**CBS domain-containing protein CBSX1 chloroplastic (ZEAMMB73_Zm00001d004354), Zea mays**

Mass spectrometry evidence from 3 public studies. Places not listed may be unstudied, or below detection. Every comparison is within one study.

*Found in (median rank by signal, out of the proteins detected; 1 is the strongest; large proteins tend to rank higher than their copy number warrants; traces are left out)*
* leaf (Zea mays with Bipolaris maydis) [#390 of 680 (1 study)]
* leaf [#700 of 1700 (1 study)]

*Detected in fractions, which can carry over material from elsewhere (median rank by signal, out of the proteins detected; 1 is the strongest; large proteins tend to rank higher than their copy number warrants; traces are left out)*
* leaf, depleted of abundant proteins [#570 of 2100 (1 study)]